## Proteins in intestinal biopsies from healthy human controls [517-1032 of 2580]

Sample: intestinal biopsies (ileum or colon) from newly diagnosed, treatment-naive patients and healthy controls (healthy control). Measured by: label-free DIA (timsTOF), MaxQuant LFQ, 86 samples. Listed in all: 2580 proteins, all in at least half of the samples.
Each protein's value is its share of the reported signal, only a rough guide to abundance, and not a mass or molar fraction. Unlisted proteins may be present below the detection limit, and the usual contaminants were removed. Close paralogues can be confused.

gene name	abundance (%)
P4HB	0.036
CRYAB	0.036
LTBP4	0.036
PSMC6	0.036
CKB	0.036
HYOU1	0.036
TRIM28	0.036
CPNE1	0.036
H2AC4	0.036
CA1	0.036
SLC25A13	0.036
NDUFA13	0.036
CYCS	0.036
RPS12	0.036
RBMX	0.035
PRPF38A	0.035
F13A1	0.035
SNRNP200	0.035
YWHAQ	0.035
TXNDC5	0.035
LGALS9	0.035
EIF3B	0.035
AARS1	0.035
ILF3	0.035
RUVBL2	0.035
NME2	0.034
CEACAM5	0.034
IMMT	0.034
DCTPP1	0.034
BCAT2	0.034
ALDH1B1	0.034
PTPRF	0.034
GTF3C1	0.034
HLA-DPB1	0.034
PBLD	0.033
RAB5C	0.033
EPHX2	0.033
NDRG1	0.033
EIF2S3	0.033
PNPLA6	0.033
RPS25	0.033
MISP	0.033
EHD4	0.033
VWF	0.033
NAALADL1	0.033
SEC13	0.033
L1CAM	0.033
MAOB	0.033
MRPL49	0.033
BDH2	0.032
CYFIP1	0.032
NCEH1	0.032
ICAM3	0.032
SDHA	0.032
HEXB	0.032
SRSF10	0.032
UPF1	0.032
RARS1	0.032
TRPM4	0.032
COL15A1	0.032
FASN	0.032
OTC	0.032
PMPCA	0.032
PGK1	0.032
AP2A1	0.032
NDUFV2	0.032
RNPEP	0.032
DARS2	0.031
RNH1	0.031
MEP1B	0.031
AKR7A2	0.031
AP2A2	0.031
CAVIN2	0.031
IGKV3-20	0.031
QSOX1	0.031
CA2	0.031
IGKV3-11	0.031
SQOR	0.031
FUCA1	0.031
STAB1	0.031
G6PD	0.031
EHD2	0.031
ABI1	0.031
PGLS	0.031
HSPA9	0.031
PTPA	0.031
MDH1	0.031
TMSB4X	0.031
ENTPD5	0.031
HADH	0.031
PRPS2	0.03
NCL	0.03
VCAN	0.03
PRDX6	0.03
NTPCR	0.03
RALGAPA2	0.03
NIPSNAP1	0.03
MATR3	0.03
HMOX1	0.03
AK3	0.029
ACAP1	0.029
DCPS	0.029
RAB6A	0.029
MYO18A	0.029
CPVL	0.029
PDCD10	0.029
KARS1	0.029
HNRNPL	0.029
FUBP3	0.029
LCP1	0.029
OAT	0.029
FN3KRP	0.029
RCC2	0.029
USO1	0.029
MAN2B1	0.029
AHCY	0.029
BCKDHA	0.029
NDUFB8	0.029
DHX15	0.029
ALYREF	0.029
EEF1D	0.029
SH3BGRL3	0.029
HSPD1	0.028
AGPS	0.028
LRBA	0.028
MRPL18	0.028
CCDC124	0.028
POR	0.028
VASP	0.028
IGKV3-15	0.028
CCT2	0.028
MYADM	0.028
CCT3	0.028
COL12A1	0.028
COX5B	0.028
MYEF2	0.028
DDX3X	0.028
COPG1	0.028
EXOSC4	0.028
EPB41	0.028
TJP3	0.028
GFM1	0.027
AP1M2	0.027
IARS1	0.027
SFXN3	0.027
RPS27	0.027
LRP1	0.027
HIP1R	0.027
GPX3	0.027
GOLGA2	0.027
AHCYL2	0.027
HNRNPH2	0.027
MRPS21	0.027
LSS	0.027
UBE2V1	0.027
STX7	0.027
MACROH2A2	0.027
PCSK1N	0.026
ZNF326	0.026
FLNC	0.026
XRCC5	0.026
RTCB	0.026
ACOT1	0.026
AEBP1	0.026
NSFL1C	0.026
LAP3	0.026
GPX2	0.026
CRK	0.026
YWHAB	0.026
NDUFA2	0.026
PSMA6	0.026
UGDH	0.026
GLUD1	0.026
VILL	0.026
TINAGL1	0.026
ABCB1	0.026
DMBT1	0.025
PDLIM2	0.025
NIBAN2	0.025
UFL1	0.025
ARF1	0.025
ITGA3	0.025
FAM120A	0.025
ITGA5	0.025
NUP210	0.025
MYO1G	0.025
ALPI	0.025
CTTN	0.025
HSD17B4	0.025
SLTM	0.025
COPE	0.025
PRKCSH	0.025
PTGFRN	0.025
IGKV2D-28	0.025
YWHAG	0.025
DPYSL2	0.025
ACAA1	0.025
RAD23B	0.025
CAMK2D	0.025
PSMA2	0.025
ARPC5	0.025
BLVRB	0.025
ATP8B1	0.025
HSP90AA1	0.025
NDUFS2	0.025
TRAPPC3	0.024
STOM	0.024
SCP2	0.024
DHRS11	0.024
PDXP	0.024
TUBB6	0.024
HDGF	0.024
CORO1A	0.024
EIF3E	0.024
ITGB1	0.024
VCL	0.024
MYO1C	0.024
ANXA7	0.024
ECHDC2	0.024
VWA5A	0.024
PRG2	0.024
ACTR2	0.024
RPL32	0.024
EHHADH	0.024
MSN	0.024
CNPY2	0.024
MRPL43	0.023
MARS2	0.023
DSG2	0.023
PLOD3	0.023
ATP6V1E1	0.023
CAD	0.023
SYNCRIP	0.023
UGGT1	0.023
PACSIN2	0.023
RBBP4	0.023
SEC23B	0.023
ALDH6A1	0.023
PPP2CA	0.023
RBM47	0.023
RELA	0.023
TUBG1	0.023
PSMD1	0.023
KLC4	0.023
SLC27A3	0.023
VPS13C	0.023
CGAS	0.023
HPGD	0.023
HUWE1	0.023
CAND1	0.023
RPS15	0.023
ST13	0.023
ASL	0.023
EIF4G2	0.022
CPQ	0.022
KANK2	0.022
CALM3	0.022
RAB2A	0.022
MRPL38	0.022
FBLN5	0.022
AOC1	0.022
EIF5A	0.022
RNASE2	0.022
MAGT1	0.022
NADK2	0.022
UGT2B17	0.022
EEF1B2	0.022
B2M	0.022
DNASE2	0.022
FTH1	0.022
DERA	0.022
ABHD14B	0.022
MAP4	0.022
ARHGEF1	0.022
ELMO3	0.022
SRSF6	0.022
RPN2	0.022
RPL38	0.022
PPCS	0.022
ACE	0.022
XPNPEP2	0.021
BDH1	0.021
OPLAH	0.021
CAPG	0.021
WDR13	0.021
PCBD1	0.021
PLCB3	0.021
GUSB	0.021
AP2B1	0.021
ENO2	0.021
ACAT1	0.021
COLGALT1	0.021
RAB7A	0.021
AP1B1	0.021
DDR1	0.021
AK2	0.021
MRPL19	0.021
EPN1	0.021
UBR4	0.021
MYL9	0.021
TMPO	0.021
CARM1	0.021
MPST	0.021
RPS17	0.021
PGM1	0.021
TMEM43	0.021
STAT2	0.021
C3	0.021
MICAL1	0.021
RPLP2	0.021
ACAA2	0.021
CC2D1A	0.021
PAXX	0.02
DARS1	0.02
RPL39P5	0.02
TBC1D17	0.02
MLEC	0.02
NOP56	0.02
DSC2	0.02
PGRMC2	0.02
NADSYN1	0.02
MCM3	0.02
TRMT112	0.02
PRKDC	0.02
SPCS2	0.02
PC	0.02
PDHA1	0.02
RPA3	0.02
VDAC1	0.02
COQ9	0.02
VAMP8	0.02
MRPL3	0.02
HLA-DQB1	0.02
CTSC	0.02
IGF2BP2	0.02
VWA8	0.02
CAPN5	0.02
TAX1BP3	0.02
TPPP3	0.02
SNX5	0.02
TNC	0.02
CNOT1	0.019
PLD3	0.019
GLB1	0.019
ANAPC2	0.019
HK1	0.019
ACTR1A	0.019
NUMA1	0.019
GNPDA1	0.019
VPS4A	0.019
VAT1	0.019
ITGA1	0.019
HNRNPA0	0.019
CGN	0.019
MTCH2	0.019
RBM39	0.019
CYBRD1	0.019
RAB11B	0.019
PCBP2	0.019
MRPL17	0.019
COASY	0.019
LLGL2	0.019
PGD	0.019
ARCN1	0.019
CDHR5	0.019
CPNE3	0.019
VDAC2	0.019
NAAA	0.019
PLCD1	0.019
AARS2	0.019
HDHD5	0.019
LDHA	0.019
POLR2A	0.019
KIAA2013	0.019
ZZEF1	0.019
RPS20	0.019
TKFC	0.019
NUDT19	0.019
QARS1	0.019
MRPL14	0.019
RPIA	0.019
NPTN	0.019
SEC24A	0.019
VPS51	0.019
ZC3H15	0.019
MRPL50	0.019
GMPPB	0.018
EIF3I	0.018
SRRT	0.018
PLS1	0.018
DHX30	0.018
IMPDH2	0.018
MRPS2	0.018
NDUFS3	0.018
RAB10	0.018
HNRNPUL2	0.018
TNS1	0.018
SOD2	0.018
EIF4H	0.018
PDXDC1	0.018
HACD3	0.018
ABCC3	0.018
NES	0.018
TARS1	0.018
AGRN	0.018
BOLA2	0.018
ACTBL2	0.018
CNPY3	0.018
GPAA1	0.018
RAB1B	0.018
EXOSC1	0.018
SON	0.018
GCN1	0.018
NCBP1	0.018
PTPRCAP	0.018
FKBP1A	0.018
CBR3	0.018
GNAS	0.018
DNPH1	0.018
CS	0.018
PYGB	0.018
CSTF2	0.018
RPL36	0.018
SEC24C	0.018
DDX56	0.017
PGM2	0.017
GBE1	0.017
HNRNPD	0.017
STING1	0.017
ATP5F1D	0.017
AKAP12	0.017
INF2	0.017
UGT1A10	0.017
CUTA	0.017
SARS2	0.017
YARS1	0.017
TPM1	0.017
MYO15B	0.017
ERMP1	0.017
CSPG4	0.017
GRB2	0.017
RANBP10	0.017
NNT	0.017
EPB41L3	0.017
NCSTN	0.017
HEPH	0.017
PELP1	0.017
ENPEP	0.017
PSMB1	0.017
SMU1	0.017
BAG6	0.017
PPIB	0.017
SET	0.017
FLOT2	0.017
ILVBL	0.017
DNAJC13	0.017
COPS7A	0.017
SNRNP70	0.017
TDP2	0.017
MRPL11	0.017
LPP	0.017
UBE2N	0.017
DAD1	0.017
SLC27A4	0.017
CASK	0.017
ITGA6	0.017
SRSF9	0.017
ARPC3	0.017
EML2	0.017
EIF6	0.017
CDH13	0.017
GMDS	0.017
SLC25A6	0.016
PGAM5	0.016
AFG3L2	0.016
QTRT1	0.016
GALNT7	0.016
EFEMP2	0.016
C1QC	0.016
DSTN	0.016
GALNT1	0.016
MRPS22	0.016
EEF1E1	0.016
ZC3HAV1	0.016
DDB1	0.016
FN3K	0.016
GOLGB1	0.016
MYG1	0.016
PRELP	0.016
VPS4B	0.016
SCARB2	0.016
HEBP1	0.016
COL4A2	0.016
H6PD	0.016
NARS1	0.016
CCT7	0.016
AFDN	0.016
IL4I1	0.016
CREG1	0.016
CHP1	0.016
PFKP	0.016
ATP2A2	0.016
ESRP1	0.016
CYB5R3	0.016
PDLIM3	0.016
TALDO1	0.016
FXR1	0.016
ADPRS	0.016
SF3A3	0.016
COPB1	0.016
DYNLRB1	0.016
CLUH	0.016
XRN2	0.016
MYL3	0.016
PACS1	0.016
NDUFV1	0.016